# GSTT1 – Glutathione S-transferase T1 in Arabidopsis thaliana

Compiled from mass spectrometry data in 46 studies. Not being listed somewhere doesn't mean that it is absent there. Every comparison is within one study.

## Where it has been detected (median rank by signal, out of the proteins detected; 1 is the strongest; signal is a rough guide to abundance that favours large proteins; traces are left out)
* dry seed; #520 of 2800 (1 study)
* seed; #510 of 1400 (3 studies, 460 to 740)
* cell suspension culture; #1100 of 4800 (1 study)
* leaf epidermis (Arabidopsis thaliana with Fusarium graminearum); #1300 of 3600 (1 study)
* root; #1600 of 5700 (6 studies, 1100 to 2900)
* leaf epidermis; #1400 of 3700 (1 study)
* seedling; #1500 of 4300 (11 studies, middle half 1500 to 2000)
* whole plant; #1800 of 4600 (5 studies, 1500 to 2200)
* leaf; #1500 of 3200 (5 studies, 980 to 2200)
* shoot; #1800 of 4400 (5 studies, 1100 to 3000)
* seedling (Arabidopsis thaliana with Actinacidiphila cocklensis); #1400 of 2400 (1 study)
* seedling (Arabidopsis thaliana with Actinacidiphila bryophytorum); #1400 of 2400 (1 study)
* rosette; #1900 of 3800 (3 studies, 1200 to 2000)
* cultured cells; #2500 of 5100 (2 studies, 1700 to 3300)

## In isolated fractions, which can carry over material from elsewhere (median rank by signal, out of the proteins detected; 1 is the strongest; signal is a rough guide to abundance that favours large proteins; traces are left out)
* chloroplasts; #650 of 3700 (1 study)
* leaf, thylakoid membranes; #540 of 2000 (1 study)
* seed, polysomes; #1200 of 5300 (1 study)
* cell suspension culture, soluble fraction; #1400 of 6000 (1 study)
* seed, monosomes; #1700 of 6300 (1 study)

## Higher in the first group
* 72 h vs 48 h after imbibition [seeds of Arabidopsis thaliana Col-0]: 3.5x (n=3)
* bpg2-2 mutant vs wild type [3-day-old Arabidopsis thaliana seedlings]: 3.5x (n=3)
* bpg2 mutant with heterozygous uS10c deletion vs wild type [3-day-old Arabidopsis thaliana seedlings]: 3.4x (n=3)
* 150 mM NaCl for 2 days vs untreated, in Col-0 [seedlings of Arabidopsis thaliana Col-0]: 1.8x (n=3)
* carbon starvation vs control with carbon, in atg5 knockout [Arabidopsis thaliana plants]: 1.9x (n=4)
* carbon starvation vs control with carbon, in atg7 knockout [Arabidopsis thaliana plants]: 1.8x (n=4)
* carbon starvation vs control with carbon, in atg8 nine-gene mutant [Arabidopsis thaliana plants]: 1.9x (n=4)

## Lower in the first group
* phosphate vs phosphate-starved [Arabidopsis thaliana suspension cell cultures]: 2.2x (n=4)
* phosphite vs phosphate-starved [Arabidopsis thaliana suspension cell cultures]: 1.8x (n=4)
* 26 h vs 6 h after imbibition [seeds of Arabidopsis thaliana Col-0]: 4.3x (n=3)
* imbibed (48 h) vs after-ripened seeds, monosomal fraction [seeds of Arabidopsis thaliana accession Cvi-0]: 2.4x (n=3)

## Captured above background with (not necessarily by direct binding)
* mRACE pull-down of MTF-labelled mitochondria vs wild-type negative control, root cultures [mRACE affinity purifications from Arabidopsis thaliana root cultures]: 2.5x (n=3)

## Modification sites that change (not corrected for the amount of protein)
* K54 ubiquitination (K-ε-GG) (Q9ZRT5): dexamethasone (10 µM, 6 h, VND7 induction) vs mock, in VND7-VP16-GR line [10-day-old Arabidopsis thaliana seedlings]: 1.7x lower (n=4)